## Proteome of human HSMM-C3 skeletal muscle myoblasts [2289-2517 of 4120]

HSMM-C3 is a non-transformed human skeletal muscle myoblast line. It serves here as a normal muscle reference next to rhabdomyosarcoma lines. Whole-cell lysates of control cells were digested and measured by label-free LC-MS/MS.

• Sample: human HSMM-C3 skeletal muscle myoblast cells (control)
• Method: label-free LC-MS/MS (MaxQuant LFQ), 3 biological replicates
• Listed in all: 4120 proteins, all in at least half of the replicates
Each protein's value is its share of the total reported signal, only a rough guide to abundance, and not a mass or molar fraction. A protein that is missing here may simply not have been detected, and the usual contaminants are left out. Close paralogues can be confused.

Gene,Accession,Name,Abundance (ppm),Found in
RNF40,O75150,E3 ubiquitin-protein ligase BRE1B,25,3/3
GAR1,Q9NY12,H/ACA ribonucleoprotein complex subunit 1,25,3/3
WDFY1,Q8IWB7,WD repeat and FYVE domain-containing protein 1,25,3/3
ASH2L,Q9UBL3,Set1/Ash2 histone methyltransferase complex subunit ASH2,24,3/3
SAMHD1,Q9Y3Z3,Deoxynucleoside triphosphate triphosphohydrolase SAMHD1,24,3/3
NSD2,O96028,Histone-lysine N-methyltransferase NSD2,24,3/3
RAB23,Q9ULC3,Ras-related protein Rab-23,24,3/3
RTN1,Q16799,Reticulon-1,24,3/3
VCAM1,P19320,Vascular cell adhesion protein 1,24,3/3
MICAL1,Q8TDZ2,[F-actin]-monooxygenase MICAL1,24,3/3
RAB27B,O00194,Ras-related protein Rab-27B,24,3/3
TMEM209,Q96SK2,Transmembrane protein 209,24,3/3
TFIP11,Q9UBB9,Tuftelin-interacting protein 11,24,3/3
NDUFB8,O95169,"NADH dehydrogenase [ubiquinone] 1 beta subcomplex subunit 8, mitochondrial",24,3/3
LGMN,Q99538,Legumain,24,3/3
FAP,Q12884,Prolyl endopeptidase FAP,24,3/3
ZC3HAV1,Q7Z2W4,Zinc finger CCCH-type antiviral protein 1,24,3/3
ACBD3,Q9H3P7,Golgi resident protein GCP60,24,3/3
MRPS18B,Q9Y676,Small ribosomal subunit protein mS40,24,3/3
SLC25A25,Q6KCM7,Mitochondrial adenyl nucleotide antiporter SLC25A25,24,3/3
TRAM2,Q15035,Translocating chain-associated membrane protein 2,24,3/3
PPP4R2,Q9NY27,Serine/threonine-protein phosphatase 4 regulatory subunit 2,24,3/3
STAM,Q92783,Signal transducing adapter molecule 1,24,3/3
TACO1,Q9BSH4,Translational activator of cytochrome c oxidase 1,24,3/3
FASTKD2,Q9NYY8,"FAST kinase domain-containing protein 2, mitochondrial",24,3/3
DENR,O43583,Density-regulated protein,24,3/3
CPT2,P23786,"Carnitine O-palmitoyltransferase 2, mitochondrial",24,3/3
MRPL21,Q7Z2W9,Large ribosomal subunit protein bL21m,24,3/3
TIAL1,Q01085,Nucleolysin TIAR,24,3/3
PRC1,O43663,Protein regulator of cytokinesis 1,24,3/3
GLRX3,O76003,Glutaredoxin-3,24,3/3
ITPR3,Q14573,"Inositol 1,4,5-trisphosphate-gated calcium channel ITPR3",24,3/3
TMED1,Q13445,Transmembrane emp24 domain-containing protein 1,24,3/3
TCF25,Q9BQ70,Ribosome quality control complex subunit TCF25,24,3/3
NENF,Q9UMX5,Neudesin,23,3/3
SYAP1,Q96A49,Synapse-associated protein 1,23,3/3
PRKCD,Q05655,Protein kinase C delta type,23,3/3
MRPS11,P82912,Small ribosomal subunit protein uS11m,23,3/3
CRYBG1,Q9Y4K1,Beta/gamma crystallin domain-containing protein 1,23,3/3
COA4,Q9NYJ1,"Cytochrome c oxidase assembly factor 4 homolog, mitochondrial",23,3/3
CHST14,Q8NCH0,Carbohydrate sulfotransferase 14,23,3/3
NCAPD3,P42695,Condensin-2 complex subunit D3,23,3/3
RBX1,P62877,E3 ubiquitin-protein ligase RBX1,23,3/3
NECAP2,Q9NVZ3,Adaptin ear-binding coat-associated protein 2,23,3/3
RFT1,Q96AA3,Man(5)GlcNAc(2)-PP-dolichol translocation protein RFT1,23,3/3
KRR1,Q13601,KRR1 small subunit processome component homolog,23,3/3
RBMS1,P29558,"RNA-binding motif, single-stranded-interacting protein 1",23,3/3
CAPN5,O15484,Calpain-5,23,3/3
GTF2F2,P13984,General transcription factor IIF subunit 2,23,3/3
MRPL51,Q4U2R6,Large ribosomal subunit protein mL51,23,3/3
MRPL58,Q14197,Large ribosomal subunit protein mL62,23,3/3
NCSTN,Q92542,Nicastrin,23,3/3
MSI2,Q96DH6,RNA-binding protein Musashi homolog 2,23,3/3
SLC16A3,O15427,Monocarboxylate transporter 4,23,3/3
NELFE,P18615,Negative elongation factor E,23,3/3
APEH,P13798,Acylamino-acid-releasing enzyme,23,3/3
PPP6R1,Q9UPN7,Serine/threonine-protein phosphatase 6 regulatory subunit 1,23,2/3
HS2ST1,Q7LGA3,Heparan sulfate 2-O-sulfotransferase 1,23,3/3
SEMA7A,O75326,Semaphorin-7A,23,3/3
GYG1,P46976,Glycogenin-1,23,3/3
WDR75,Q8IWA0,WD repeat-containing protein 75,23,3/3
NDUFAF3,Q9BU61,NADH dehydrogenase [ubiquinone] 1 alpha subcomplex assembly factor 3,23,3/3
THOC7,Q6I9Y2,THO complex subunit 7,23,3/3
BCL2L13,Q9BXK5,Bcl-2-like protein 13,23,3/3
ISOC2,Q96AB3,Isochorismatase domain-containing protein 2,23,3/3
RAB5A,P20339,Ras-related protein Rab-5A,23,3/3
MRPL23,Q16540,Large ribosomal subunit protein uL23m,23,3/3
TMEM87A,Q8NBN3,Transmembrane protein 87A,23,2/3
CDK2,P24941,Cyclin-dependent kinase 2,23,3/3
CDIPT,O14735,CDP-diacylglycerol--inositol 3-phosphatidyltransferase,23,3/3
PLAUR,Q03405,Urokinase plasminogen activator surface receptor,22,3/3
ZC3H15,Q8WU90,Zinc finger CCCH domain-containing protein 15,22,3/3
AKR1D1,P51857,Aldo-keto reductase family 1 member D1,22,3/3
COX15,Q7KZN9,Heme A synthase COX15,22,3/3
CBFB,Q13951,Core-binding factor subunit beta,22,3/3
IER3IP1,Q9Y5U9,Immediate early response 3-interacting protein 1,22,3/3
RNF20,Q5VTR2,E3 ubiquitin-protein ligase BRE1A,22,3/3
SLC39A14,Q15043,Metal cation symporter ZIP14,22,3/3
EDEM3,Q9BZQ6,ER degradation-enhancing alpha-mannosidase-like protein 3,22,3/3
MCRIP1,C9JLW8,Mapk-regulated corepressor-interacting protein 1,22,3/3
TLL2,Q9Y6L7,Tolloid-like protein 2,22,3/3
ELOA,Q14241,Elongin-A,22,3/3
THOC3,Q96J01,THO complex subunit 3,22,3/3
UTP4,Q969X6,U3 small nucleolar RNA-associated protein 4 homolog,22,3/3
AKAP12,Q02952,A-kinase anchor protein 12,22,3/3
MRPL22,Q9NWU5,Large ribosomal subunit protein uL22m,22,3/3
CDC42BPB,Q9Y5S2,Serine/threonine-protein kinase MRCK beta,22,3/3
MOB1A/MOB1B,Q9H8S9,MOB kinase activator 1A,22,3/3
SEC23B,Q15437,Protein transport protein Sec23B,22,3/3
HECTD1,Q9ULT8,E3 ubiquitin-protein ligase HECTD1,22,3/3
TFB1M,Q8WVM0,"Dimethyladenosine transferase 1, mitochondrial",22,3/3
SENP3,Q9H4L4,Sentrin-specific protease 3,22,3/3
TMOD3,Q9NYL9,Tropomodulin-3,22,3/3
EXOSC6,Q5RKV6,Exosome complex component MTR3,22,3/3
ZC3HC1,Q86WB0,Zinc finger C3HC-type protein 1,22,3/3
TIMMDC1,Q9NPL8,"Complex I assembly factor TIMMDC1, mitochondrial",22,3/3
MPHOSPH10,O00566,U3 small nucleolar ribonucleoprotein protein MPP10,22,3/3
LNPK,Q9C0E8,Endoplasmic reticulum junction formation protein lunapark,22,3/3
RCOR1,Q9UKL0,REST corepressor 1,22,3/3
KRI1,Q8N9T8,Protein KRI1 homolog,22,3/3
DIP2B,Q9P265,Disco-interacting protein 2 homolog B,22,3/3
MAP1LC3B/MAP1LC3B2,Q9GZQ8,Microtubule-associated protein 1 light chain 3 beta,22,3/3
NDUFS5,O43920,NADH dehydrogenase [ubiquinone] iron-sulfur protein 5,22,3/3
BPHL,Q86WA6,Serine hydrolase BPHL,22,3/3
CRYAB,P02511,Alpha-crystallin B chain,22,3/3
FAM98A,Q8NCA5,Protein FAM98A,22,3/3
UTP15,Q8TED0,U3 small nucleolar RNA-associated protein 15 homolog,22,3/3
TWSG1,Q9GZX9,Twisted gastrulation protein homolog 1,21,3/3
SARDH,Q9UL12,"Sarcosine dehydrogenase, mitochondrial",21,3/3
UBE2D3/UBE2D2,P61077,Ubiquitin-conjugating enzyme E2 D3,21,3/3
PIGU,Q9H490,GPI-anchor transamidase component PIGU,21,3/3
SPTLC2,O15270,Serine palmitoyltransferase 2,21,3/3
CSRP2,Q16527,Cysteine and glycine-rich protein 2,21,3/3
NAGLU,P54802,Alpha-N-acetylglucosaminidase,21,3/3
MAN1B1,Q9UKM7,"Endoplasmic reticulum mannosyl-oligosaccharide 1,2-alpha-mannosidase",21,3/3
PACSIN3,Q9UKS6,Protein kinase C and casein kinase substrate in neurons protein 3,21,3/3
UBR5,O95071,E3 ubiquitin-protein ligase UBR5,21,3/3
TRIP11,Q15643,Thyroid receptor-interacting protein 11,21,3/3
TIMM23/TIMM23B,O14925,Mitochondrial import inner membrane translocase subunit Tim23,21,3/3
ITPR1,Q14643,"Inositol 1,4,5-trisphosphate-gated calcium channel ITPR1",21,3/3
ISCU,Q9H1K1,Iron-sulfur cluster assembly enzyme ISCU,21,3/3
RAB22A,Q9UL26,Ras-related protein Rab-22A,21,3/3
CCDC51,Q96ER9,Mitochondrial potassium channel,21,3/3
ARF5,P84085,ADP-ribosylation factor 5,21,3/3
CSNK1A1/CSNK1A1L,P48729,Casein kinase I isoform alpha,21,3/3
PLBD2,Q8NHP8,Putative phospholipase B-like 2,21,3/3
ARHGAP18,Q8N392,Rho GTPase-activating protein 18,21,2/3
SELENOH,Q8IZQ5,Selenoprotein H,21,3/3
EHMT2,Q96KQ7,Histone-lysine N-methyltransferase EHMT2,21,3/3
PRNP,P04156,Major prion protein,21,3/3
CRK,P46108,Adapter molecule crk,21,3/3
GLIPR1,P48060,Glioma pathogenesis-related protein 1,21,3/3
WNT5A/WNT5B,P41221,Protein Wnt-5a,21,3/3
PFDN5,Q99471,Prefoldin subunit 5,21,3/3
CWC15,Q9P013,Spliceosome-associated protein CWC15 homolog,21,3/3
RBPJ,Q06330,Recombining binding protein suppressor of hairless,21,3/3
PPP2CA,P67775,Serine/threonine-protein phosphatase 2A catalytic subunit alpha isoform,20,3/3
PPP1R18,Q6NYC8,Phostensin,20,3/3
NID1,P14543,Nidogen-1,20,2/3
BYSL,Q13895,Bystin,20,3/3
PEX3,P56589,Peroxisomal biogenesis factor 3,20,3/3
RAD23A,P54725,UV excision repair protein RAD23 homolog A,20,3/3
MRPS30,Q9NP92,Large ribosomal subunit protein mL65,20,3/3
DPAGT1,Q9H3H5,UDP-N-acetylglucosamine--dolichyl-phosphate N-acetylglucosaminephosphotransferase,20,3/3
MRPS15,P82914,Small ribosomal subunit protein uS15m,20,3/3
GULP1,Q9UBP9,PTB domain-containing engulfment adapter protein 1,20,2/3
ARMC1,Q9NVT9,Armadillo repeat-containing protein 1,20,3/3
FN3KRP,Q9HA64,Ketosamine-3-kinase,20,3/3
SREK1,Q8WXA9,Splicing regulatory glutamine/lysine-rich protein 1,20,3/3
APRT,P07741,Adenine phosphoribosyltransferase,20,3/3
MRPL2,Q5T653,Large ribosomal subunit protein uL2m,20,3/3
DDX19A/DDX19B,Q9NUU7,ATP-dependent RNA helicase DDX19A,20,3/3
VPS4B,O75351,Vacuolar protein sorting-associated protein 4B,20,3/3
TXN2,Q99757,"Thioredoxin, mitochondrial",20,3/3
SNTB1,Q13884,Beta-1-syntrophin,20,3/3
STX5,Q13190,Syntaxin-5,20,3/3
NSMCE3,Q96MG7,Non-structural maintenance of chromosomes element 3 homolog,20,3/3
EIF3J,O75822,Eukaryotic translation initiation factor 3 subunit J,20,3/3
GNAQ,P50148,Guanine nucleotide-binding protein G(q) subunit alpha,20,3/3
FANCI,Q9NVI1,Fanconi anemia group I protein,20,3/3
MFAP1,P55081,Microfibrillar-associated protein 1,20,3/3
RANBP3,Q9H6Z4,Ran-binding protein 3,20,3/3
PNPLA6,Q8IY17,Patatin-like phospholipase domain-containing protein 6,20,3/3
TMEM126A,Q9H061,Transmembrane protein 126A,20,3/3
CETN2,P41208,Centrin-2,20,3/3
RRAS2,P62070,Ras-related protein R-Ras2,20,3/3
MRPL43,Q8N983,Large ribosomal subunit protein mL43,20,3/3
UQCC2,Q9BRT2,Ubiquinol-cytochrome c reductase complex assembly factor 2,20,3/3
GATAD2B,Q8WXI9,Transcriptional repressor p66-beta,20,3/3
SYVN1,Q86TM6,E3 ubiquitin-protein ligase synoviolin,20,3/3
EPS8,Q12929,Epidermal growth factor receptor kinase substrate 8,20,3/3
NEMP1,O14524,Nuclear envelope integral membrane protein 1,20,3/3
MAVS,Q7Z434,Mitochondrial antiviral-signaling protein,20,3/3
PCID2,Q5JVF3,PCI domain-containing protein 2,20,2/3
NDRG1,Q92597,Protein NDRG1,20,3/3
RRM2B,Q7LG56,Ribonucleoside-diphosphate reductase subunit M2 B,19,3/3
CKS1B,P61024,Cyclin-dependent kinases regulatory subunit 1,19,3/3
USP10,Q14694,Ubiquitin carboxyl-terminal hydrolase 10,19,3/3
TBCE,Q15813,Tubulin-specific chaperone E,19,3/3
VKORC1L1,Q8N0U8,Vitamin K epoxide reductase complex subunit 1-like protein 1,19,3/3
LAMTOR5,O43504,Ragulator complex protein LAMTOR5,19,3/3
NCOR1,O75376,Nuclear receptor corepressor 1,19,3/3
GCLM,P48507,Glutamate--cysteine ligase regulatory subunit,19,3/3
FXR2,P51116,RNA-binding protein FXR2,19,3/3
DDX47,Q9H0S4,Probable ATP-dependent RNA helicase DDX47,19,3/3
ZMYND8,Q9ULU4,MYND-type zinc finger-containing chromatin reader ZMYND8,19,3/3
ASCC3,Q8N3C0,Activating signal cointegrator 1 complex subunit 3,19,3/3
RP2,O75695,Protein XRP2,19,3/3
INTS1,Q8N201,Integrator complex subunit 1,19,3/3
TRIOBP,Q9H2D6,TRIO and F-actin-binding protein,19,3/3
MYCBP,Q99417,c-Myc-binding protein,19,3/3
ETFDH,Q16134,"Electron transfer flavoprotein-ubiquinone oxidoreductase, mitochondrial",19,3/3
MIF,P14174,Macrophage migration inhibitory factor,19,3/3
GNL1,P36915,Guanine nucleotide-binding protein-like 1,19,3/3
SCPEP1,Q9HB40,Retinoid-inducible serine carboxypeptidase,19,3/3
PGLS,O95336,6-phosphogluconolactonase,19,3/3
PTBP2,Q9UKA9,Polypyrimidine tract-binding protein 2,19,3/3
REXO2,Q9Y3B8,"Oligoribonuclease, mitochondrial",19,3/3
CDC40,O60508,Pre-mRNA-processing factor 17,19,3/3
ARHGEF1,Q92888,Rho guanine nucleotide exchange factor 1,19,3/3
RBM7,Q9Y580,RNA-binding protein 7,19,3/3
SLC30A7,Q8NEW0,Zinc transporter 7,19,3/3
ANAPC1,Q9H1A4,Anaphase-promoting complex subunit 1,19,3/3
DTD1,Q8TEA8,D-aminoacyl-tRNA deacylase 1,19,3/3
ARL1,P40616,ADP-ribosylation factor-like protein 1,19,3/3
SELENOT,P62341,Thioredoxin reductase-like selenoprotein T,19,3/3
GCDH,Q92947,"Glutaryl-CoA dehydrogenase, mitochondrial",19,3/3
PRPF38A,Q8NAV1,Pre-mRNA-splicing factor 38A,19,3/3
PDCD10,Q9BUL8,Programmed cell death protein 10,19,3/3
GTF2F1,P35269,General transcription factor IIF subunit 1,19,3/3
TMEM167A,Q8TBQ9,Protein kish-A,19,3/3
PLPBP,O94903,Pyridoxal phosphate homeostasis protein,19,3/3
GOSR2,O14653,Golgi SNAP receptor complex member 2,19,3/3
GTF2E2,P29084,Transcription initiation factor IIE subunit beta,19,3/3
TSSC4,Q9Y5U2,U5 small nuclear ribonucleoprotein TSSC4,19,3/3
RBMXL1,Q96E39,"RNA binding motif protein, X-linked-like-1",19,3/3
MZT2A/MZT2B,Q6P582,Mitotic-spindle organizing protein 2A,18,3/3
CERS6,Q6ZMG9,Ceramide synthase 6,18,3/3
ARMC10,Q8N2F6,Armadillo repeat-containing protein 10,18,3/3
TPBG,Q13641,Trophoblast glycoprotein,18,3/3
GTF2H2C/GTF2H2,Q6P1K8,General transcription factor IIH subunit 2-like protein,18,3/3
UCK2,Q9BZX2,Uridine-cytidine kinase 2,18,3/3
ACTR10,Q9NZ32,Actin-related protein 10,18,3/3
SLC7A11,Q9UPY5,Cystine/glutamate transporter,18,3/3
AATF,Q9NY61,Protein AATF,18,3/3
GBP2,P32456,Guanylate-binding protein 2,18,2/3
ATRX,P46100,Transcriptional regulator ATRX,18,3/3
HBS1L,Q9Y450,HBS1-like protein,18,3/3
SMPD1,P17405,Sphingomyelin phosphodiesterase,18,3/3